## PF3D7_1313800, Uncharacterized protein in Plasmodium falciparum [C0H5B3]

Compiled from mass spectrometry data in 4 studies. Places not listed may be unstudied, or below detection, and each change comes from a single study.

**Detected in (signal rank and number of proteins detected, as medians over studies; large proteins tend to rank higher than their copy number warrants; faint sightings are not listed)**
gametocytes: no. 1500 of 4300 (1 study)
cultured cells: no. 1500 of 3800 (2 studies, 1200 to 1900)
asexual blood stage (Plasmodium falciparum with Homo sapiens): no. 2300 of 5900 (1 study)

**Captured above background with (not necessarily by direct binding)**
rapalog vs no rapalog (N-terminal miniTurbo) — streptavidin pull-downs from asynchronous blood-stage Plasmodium falciparum parasites with endogenously tagged AP1 mu subunit and N-terminally fused miniTurbo — 2.5× (n=2)